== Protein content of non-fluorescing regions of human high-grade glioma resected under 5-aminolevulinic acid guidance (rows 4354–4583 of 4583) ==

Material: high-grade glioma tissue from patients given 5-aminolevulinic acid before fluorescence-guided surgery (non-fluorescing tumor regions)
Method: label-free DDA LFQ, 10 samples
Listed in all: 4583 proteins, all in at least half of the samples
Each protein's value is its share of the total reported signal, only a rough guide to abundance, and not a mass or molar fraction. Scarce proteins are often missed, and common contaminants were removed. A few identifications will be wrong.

gene_name	protein_id	protein_name	abundance (ppm)	seen_in
PAG1	Q9NWQ8	Phosphoprotein associated with glycosphingolipid-enriched microdomains 1	4.9	6/10
ZNF22	P17026	Zinc finger protein 22	4.9	6/10
CDKN2A	P42771	Cyclin-dependent kinase inhibitor 2A	4.9	7/10
ZMYND8	Q9ULU4	MYND-type zinc finger-containing chromatin reader ZMYND8	4.9	6/10
NCBP2	P52298	Nuclear cap-binding protein subunit 2	4.9	6/10
MPO	P05164	Myeloperoxidase	4.9	10/10
RDH13	Q8NBN7	Retinol dehydrogenase 13	4.8	5/10
MAPKAPK2	P49137	MAP kinase-activated protein kinase 2	4.8	5/10
PI4K2A	Q9BTU6	Phosphatidylinositol 4-kinase type 2-alpha	4.8	6/10
MRPL17	Q9NRX2	Large ribosomal subunit protein bL17m	4.8	6/10
F10	P00742	Coagulation factor X	4.8	5/10
CNDP1	Q96KN2	Beta-Ala-His dipeptidase	4.8	5/10
PARL	Q9H300	Presenilin-associated rhomboid-like protein, mitochondrial	4.8	6/10
CXCL5	P42830	C-X-C motif chemokine 5	4.8	6/10
PPIL4	Q8WUA2	Peptidyl-prolyl cis-trans isomerase-like 4	4.8	5/10
NRM	Q8IXM6	Nurim	4.7	5/10
CARD19	Q96LW7	Caspase recruitment domain-containing protein 19	4.7	7/10
BCS1L	Q9Y276	Mitochondrial chaperone BCS1	4.7	10/10
OSBPL9	Q96SU4	Oxysterol-binding protein-related protein 9	4.7	6/10
EBNA1BP2	Q99848	Probable rRNA-processing protein EBP2	4.7	5/10
COL5A1	P20908	Collagen alpha-1(V) chain	4.7	9/10
ABCG2	Q9UNQ0	Broad substrate specificity ATP-binding cassette transporter ABCG2	4.7	6/10
VRK1	Q99986	Serine/threonine-protein kinase VRK1	4.7	5/10
HBZ	P02008	Hemoglobin subunit zeta	4.6	5/10
TOR1A	O14656	Torsin-1A	4.6	6/10
CYB5R2	Q6BCY4	NADH-cytochrome b5 reductase 2	4.6	8/10
SULT4A1	Q9BR01	Sulfotransferase 4A1	4.6	5/10
CNKSR2	Q8WXI2	Connector enhancer of kinase suppressor of ras 2	4.6	6/10
MRPS5	P82675	Small ribosomal subunit protein uS5m	4.6	5/10
WDR12	Q9GZL7	Ribosome biogenesis protein WDR12	4.6	5/10
KIF5A	Q12840	Kinesin heavy chain isoform 5A	4.6	6/10
TMLHE	Q9NVH6	Trimethyllysine dioxygenase, mitochondrial	4.6	8/10
S100A9	P06702	Protein S100-A9	4.5	10/10
TMEM68	Q96MH6	DGAT1/2-independent enzyme synthesizing storage lipids	4.5	5/10
ARVCF	O00192	Splicing regulator ARVCF	4.5	5/10
MRPL55	Q7Z7F7	Large ribosomal subunit protein mL55	4.5	6/10
Q6ZSR9	Q6ZSR9	Uncharacterized protein FLJ45252	4.5	5/10
ROBO1	Q9Y6N7	Roundabout homolog 1	4.5	5/10
TRIP12	Q14669	E3 ubiquitin-protein ligase TRIP12	4.5	6/10
TMEM201	Q5SNT2	Transmembrane protein 201	4.5	5/10
RBFOX1/RBFOX2	Q9NWB1	RNA binding protein fox-1 homolog 1	4.5	6/10
HTATSF1	O43719	17S U2 SnRNP complex component HTATSF1	4.5	8/10
MOXD1	Q6UVY6	DBH-like monooxygenase protein 1	4.5	10/10
ELP3	Q9H9T3	Elongator complex protein 3	4.4	5/10
NGEF	Q8N5V2	Ephexin-1	4.4	5/10
ZNF326	Q5BKZ1	DBIRD complex subunit ZNF326	4.4	6/10
ADAM17	P78536	Disintegrin and metalloproteinase domain-containing protein 17	4.4	5/10
NUP58	Q9BVL2	Nucleoporin p58/p45	4.4	6/10
CES1	P23141	Liver carboxylesterase 1	4.4	5/10
TAPT1	Q6NXT6	Transmembrane anterior posterior transformation protein 1 homolog	4.4	5/10
P4HA2	O15460	Prolyl 4-hydroxylase subunit alpha-2	4.4	10/10
SYNGAP1	Q96PV0	Ras/Rap GTPase-activating protein SynGAP	4.4	10/10
NUP188	Q5SRE5	Nucleoporin NUP188	4.4	5/10
PPP1R12C	Q9BZL4	Protein phosphatase 1 regulatory subunit 12C	4.3	5/10
GFPT2	O94808	Glutamine--fructose-6-phosphate aminotransferase [isomerizing] 2	4.3	5/10
MEAK7	Q6P9B6	MTOR-associated protein MEAK7	4.3	5/10
PANK2	Q9BZ23	Pantothenate kinase 2, mitochondrial	4.2	5/10
MVB12B	Q9H7P6	Multivesicular body subunit 12B	4.2	5/10
SERPINE1	P05121	Plasminogen activator inhibitor 1	4.2	5/10
MDK	P21741	Midkine	4.2	5/10
FGF12/FGF14	P61328	Fibroblast growth factor 12	4.2	6/10
STXBP2	Q15833	Syntaxin-binding protein 2	4.2	6/10
GPN1	Q9HCN4	GPN-loop GTPase 1	4.2	8/10
TRAPPC5	Q8IUR0	Trafficking protein particle complex subunit 5	4.2	5/10
MRPL9	Q9BYD2	Large ribosomal subunit protein bL9m	4.2	5/10
CMTR1	Q8N1G2	Cap-specific mRNA (nucleoside-2'-O-)-methyltransferase 1	4.2	5/10
ABLIM2	Q6H8Q1	Actin-binding LIM protein 2	4.2	7/10
MRPS26	Q9BYN8	Small ribosomal subunit protein mS26	4.2	5/10
MARS2	Q96GW9	Methionine--tRNA ligase, mitochondrial	4.1	6/10
THSD4	Q6ZMP0	Thrombospondin type-1 domain-containing protein 4	4.1	5/10
LTBP3	Q9NS15	Latent-transforming growth factor beta-binding protein 3	4.1	6/10
ENTPD2	Q9Y5L3	Ectonucleoside triphosphate diphosphohydrolase 2	4.1	6/10
MRPL14	Q6P1L8	Large ribosomal subunit protein uL14m	4.1	5/10
NIPA1	Q7RTP0	Magnesium transporter NIPA1	4.1	6/10
CERT1	Q9Y5P4	Ceramide transfer protein	4	6/10
INPP5D	Q92835	Phosphatidylinositol 3,4,5-trisphosphate 5-phosphatase 1	4	5/10
AUP1	Q9Y679	Lipid droplet-regulating VLDL assembly factor AUP1	4	5/10
RASAL1	O95294	RasGAP-activating-like protein 1	4	6/10
VWA8	A3KMH1	von Willebrand factor A domain-containing protein 8	4	7/10
AHR	P35869	Aryl hydrocarbon receptor	4	6/10
PPP2R5B	Q15173	Serine/threonine-protein phosphatase 2A 56 kDa regulatory subunit beta isoform	4	5/10
FBLN2	P98095	Fibulin-2	4	6/10
MRTO4	Q9UKD2	mRNA turnover protein 4 homolog	3.9	5/10
DOCK2	Q92608	Dedicator of cytokinesis protein 2	3.9	6/10
MSI1	O43347	RNA-binding protein Musashi homolog 1	3.9	8/10
SETD3	Q86TU7	Actin-histidine N-methyltransferase	3.9	6/10
NCF2	P19878	Neutrophil cytosol factor 2	3.9	5/10
NUP107	P57740	Nuclear pore complex protein Nup107	3.9	5/10
GSPT2	Q8IYD1	Eukaryotic peptide chain release factor GTP-binding subunit ERF3B	3.9	5/10
LDHD	Q86WU2	Probable D-lactate dehydrogenase, mitochondrial	3.9	6/10
CSPG4	Q6UVK1	Chondroitin sulfate proteoglycan 4	3.9	9/10
HLA-DQB1	P01920	HLA class II histocompatibility antigen, DQ beta 1 chain	3.9	6/10
CHMP7	Q8WUX9	Charged multivesicular body protein 7	3.9	6/10
AFAP1L2	Q8N4X5	Actin filament-associated protein 1-like 2	3.9	6/10
AKAP1	Q92667	A-kinase anchor protein 1, mitochondrial	3.9	6/10
STK38L	Q9Y2H1	Serine/threonine-protein kinase 38-like	3.8	6/10
SYT12	Q8IV01	Synaptotagmin-12	3.8	6/10
BSDC1	Q9NW68	BSD domain-containing protein 1	3.8	6/10
NINJ1	Q92982	Ninjurin-1	3.8	6/10
FGL2	Q14314	Fibroleukin	3.8	10/10
STX11	O75558	Syntaxin-11	3.7	5/10
IGHV5-51	A0A0C4DH38	Immunoglobulin heavy variable 5-51	3.7	5/10
TCAF1	Q9Y4C2	TRPM8 channel-associated factor 1	3.7	5/10
DPF2	Q92785	Zinc finger protein ubi-d4	3.7	5/10
ARFGEF3	Q5TH69	Brefeldin A-inhibited guanine nucleotide-exchange protein 3	3.7	5/10
ASAP3	Q8TDY4	Arf-GAP with SH3 domain, ANK repeat and PH domain-containing protein 3	3.7	5/10
LBP	P18428	Lipopolysaccharide-binding protein	3.7	6/10
MMP9	P14780	Matrix metalloproteinase-9	3.6	8/10
TNFAIP8	O95379	Tumor necrosis factor alpha-induced protein 8	3.6	5/10
PIK3R4	Q99570	Phosphoinositide 3-kinase regulatory subunit 4	3.6	5/10
KATNAL1	Q9BW62	Katanin p60 ATPase-containing subunit A-like 1	3.6	5/10
XPO5	Q9HAV4	Exportin-5	3.6	5/10
GPX8	Q8TED1	Probable glutathione peroxidase 8	3.6	5/10
SPATS2L	Q9NUQ6	SPATS2-like protein	3.6	6/10
GP1BA	P07359	Platelet glycoprotein Ib alpha chain	3.6	6/10
CMPK2	Q5EBM0	UMP-CMP kinase 2, mitochondrial	3.6	5/10
PARS2	Q7L3T8	Probable proline--tRNA ligase, mitochondrial	3.5	7/10
NRP1	O14786	Neuropilin-1	3.5	5/10
PANX1	Q96RD7	Pannexin-1	3.5	6/10
CCL20	P78556	C-C motif chemokine 20	3.5	5/10
OLFML1	Q6UWY5	Olfactomedin-like protein 1	3.5	5/10
HK3	P52790	Hexokinase-3	3.5	7/10
TTYH3	Q9C0H2	Protein tweety homolog 3	3.5	6/10
YLPM1	P49750	YLP motif-containing protein 1	3.5	8/10
STX18	Q9P2W9	Syntaxin-18	3.5	5/10
GTF3C4	Q9UKN8	General transcription factor 3C polypeptide 4	3.4	5/10
PPP1R10	Q96QC0	Serine/threonine-protein phosphatase 1 regulatory subunit 10	3.3	5/10
PTPRN	Q16849	Receptor-type tyrosine-protein phosphatase-like N	3.3	6/10
RRP1	P56182	Ribosomal RNA processing protein 1 homolog A	3.2	5/10
RBM17	Q96I25	Splicing factor 45	3.2	5/10
ANGPTL2	Q9UKU9	Angiopoietin-related protein 2	3.2	5/10
C7	P10643	Complement component C7	3.2	9/10
IPO11	Q9UI26	Importin-11	3.2	6/10
IL18	Q14116	Interleukin-18	3.2	5/10
QRICH1	Q2TAL8	Transcriptional regulator QRICH1	3.2	5/10
MT-ND4	P03905	NADH-ubiquinone oxidoreductase chain 4	3.2	8/10
TANGO2	Q6ICL3	Transport and Golgi organization protein 2 homolog	3.1	5/10
ATP2A3	Q93084	Sarcoplasmic/endoplasmic reticulum calcium ATPase 3	3.1	5/10
COA4	Q9NYJ1	Cytochrome c oxidase assembly factor 4 homolog, mitochondrial	3.1	5/10
PPCS	Q9HAB8	Phosphopantothenate--cysteine ligase	3.1	5/10
MRPL47	Q9HD33	Large ribosomal subunit protein uL29m	3.1	5/10
NLRX1	Q86UT6	NLR family member X1	3.1	8/10
RNF214	Q8ND24	RING finger protein 214	3	5/10
PKLR	P30613	Pyruvate kinase PKLR	3	5/10
PCK2	Q16822	Phosphoenolpyruvate carboxykinase [GTP], mitochondrial	3	9/10
C8B	P07358	Complement component C8 beta chain	3	9/10
CARMIL1	Q5VZK9	F-actin-uncapping protein LRRC16A	3	6/10
NCF1/NCF1B/NCF1C	P14598	Neutrophil cytosol factor 1	3	9/10
FERMT1	Q9BQL6	Fermitin family homolog 1	3	5/10
CTCF	P49711	Transcriptional repressor CTCF	3	6/10
HMGN3	Q15651	High mobility group nucleosome-binding domain-containing protein 3	2.9	5/10
MYBBP1A	Q9BQG0	Myb-binding protein 1A	2.9	7/10
STX10	O60499	Syntaxin-10	2.9	5/10
RRM1	P23921	Ribonucleoside-diphosphate reductase large subunit	2.9	8/10
ENPEP	Q07075	Glutamyl aminopeptidase	2.9	6/10
DNAJC9	Q8WXX5	DnaJ homolog subfamily C member 9	2.9	6/10
SESTD1	Q86VW0	SEC14 domain and spectrin repeat-containing protein 1	2.9	5/10
PHYKPL	Q8IUZ5	5-phosphohydroxy-L-lysine phospho-lyase	2.9	5/10
COL6A5	A8TX70	Collagen alpha-5(VI) chain	2.8	9/10
CA3	P07451	Carbonic anhydrase 3	2.8	8/10
KCTD7	Q96MP8	BTB/POZ domain-containing protein KCTD7	2.8	5/10
HSF1	Q00613	Heat shock factor protein 1	2.8	5/10
FOXRED1	Q96CU9	FAD-dependent oxidoreductase domain-containing protein 1	2.8	5/10
MSH6	P52701	DNA mismatch repair protein Msh6	2.8	6/10
CLCN6	P51797	H(+)/Cl(-) exchange transporter 6	2.8	5/10
EMILIN2	Q9BXX0	EMILIN-2	2.7	10/10
SYT11	Q9BT88	Synaptotagmin-11	2.7	5/10
HAX1	O00165	HCLS1-associated protein X-1	2.6	8/10
ANKRD44	Q8N8A2	Serine/threonine-protein phosphatase 6 regulatory ankyrin repeat subunit B	2.6	6/10
GIMAP8	Q8ND71	GTPase IMAP family member 8	2.6	5/10
LIPE	Q05469	Hormone-sensitive lipase	2.6	5/10
PCDH10	Q9P2E7	Protocadherin-10	2.6	5/10
LCN2	P80188	Neutrophil gelatinase-associated lipocalin	2.5	6/10
KPNA2	P52292	Importin subunit alpha-1	2.5	8/10
P2RX4	Q99571	P2X purinoceptor 4	2.5	5/10
SPIN1/SPIN3	Q9Y657	Spindlin-1	2.5	5/10
THEMIS2	Q5TEJ8	Protein THEMIS2	2.5	5/10
TOP2A	P11388	DNA topoisomerase 2-alpha	2.5	10/10
GTPBP4	Q9BZE4	GTP-binding protein 4	2.4	5/10
MCM4	P33991	DNA replication licensing factor MCM4	2.4	7/10
SPC24	Q8NBT2	Kinetochore protein Spc24	2.4	5/10
SLC1A5	Q15758	Neutral amino acid transporter B(0)	2.4	5/10
CDK2AP1/CDK2AP2	O14519	Cyclin-dependent kinase 2-associated protein 1	2.4	5/10
RDH10	Q8IZV5	Retinol dehydrogenase 10	2.4	5/10
RRP12	Q5JTH9	RRP12-like protein	2.3	5/10
C6	P13671	Complement component C6	2.3	8/10
GNA12	Q03113	Guanine nucleotide-binding protein subunit alpha-12	2.3	6/10
RAB27A	P51159	Ras-related protein Rab-27A	2.3	6/10
NT5C1A	Q9BXI3	Cytosolic 5'-nucleotidase 1A	2.2	5/10
PHF6	Q8IWS0	PHD finger protein 6	2.2	5/10
OAF	Q86UD1	Out at first protein homolog	2.2	8/10
DDX47	Q9H0S4	Probable ATP-dependent RNA helicase DDX47	2.1	5/10
GPRIN1	Q7Z2K8	G protein-regulated inducer of neurite outgrowth 1	2.1	8/10
MDC1	Q14676	Mediator of DNA damage checkpoint protein 1	2.1	5/10
TK2	O00142	Thymidine kinase 2, mitochondrial	2.1	7/10
SLC33A1	O00400	Acetyl-coenzyme A transporter 1	2	5/10
GTF3C3	Q9Y5Q9	General transcription factor 3C polypeptide 3	2	5/10
SPAG7	O75391	Sperm-associated antigen 7	2	5/10
LARS2	Q15031	Leucine--tRNA ligase, mitochondrial	2	10/10
SURF1	Q15526	Surfeit locus protein 1	2	5/10
CDKN2AIPNL	Q96HQ2	CDKN2AIP N-terminal-like protein	1.9	7/10
SP100	P23497	Nuclear autoantigen Sp-100	1.8	6/10
IGFALS	P35858	Insulin-like growth factor-binding protein complex acid labile subunit	1.8	6/10
SAMD9L	Q8IVG5	Sterile alpha motif domain-containing protein 9-like	1.7	6/10
PTPMT1	Q8WUK0	Phosphatidylglycerophosphatase and protein-tyrosine phosphatase 1	1.6	9/10
PI16	Q6UXB8	Peptidase inhibitor 16	1.6	7/10
TRAFD1	O14545	TRAF-type zinc finger domain-containing protein 1	1.6	5/10
CUTC	Q9NTM9	Copper homeostasis protein cutC homolog	1.5	5/10
GLMN	Q92990	Glomulin	1.5	5/10
SYT7	O43581	Synaptotagmin-7	1.5	7/10
IGFBP3	P17936	Insulin-like growth factor-binding protein 3	1.4	5/10
PADI4	Q9UM07	Protein-arginine deiminase type-4	1.3	6/10
THBS2	P35442	Thrombospondin-2	1.3	10/10
CDK1	P06493	Cyclin-dependent kinase 1	1.3	6/10
SLC15A2	Q16348	Solute carrier family 15 member 2	1.3	7/10
MCM6	Q14566	DNA replication licensing factor MCM6	1.2	9/10
DHTKD1	Q96HY7	2-oxoadipate dehydrogenase complex component E1	1.1	10/10
CHIT1	Q13231	Chitotriosidase-1	1.1	7/10
TMEM38B	Q9NVV0	Trimeric intracellular cation channel type B	0.94	5/10
SERF2	P84101	Small EDRK-rich factor 2	0.91	5/10
MOCS1	Q9NZB8	Molybdenum cofactor biosynthesis protein 1	0.9	5/10
SRPX	P78539	Sushi repeat-containing protein SRPX	0.8	8/10
MED23	Q9ULK4	Mediator of RNA polymerase II transcription subunit 23	0.72	5/10
FBN2	P35556	Fibrillin-2	0.66	8/10
CDA	P32320	Cytidine deaminase	0.52	5/10
ADHFE1	Q8IWW8	Hydroxyacid-oxoacid transhydrogenase, mitochondrial	0.49	6/10
UPP1	Q16831	Uridine phosphorylase 1	0.49	8/10
ACTBL2	Q562R1	Beta-actin-like protein 2	0.48	5/10
ALDH1A3	P47895	Retinaldehyde dehydrogenase 3	0.43	6/10
ADCY8	P40145	Adenylate cyclase type 8	0.41	5/10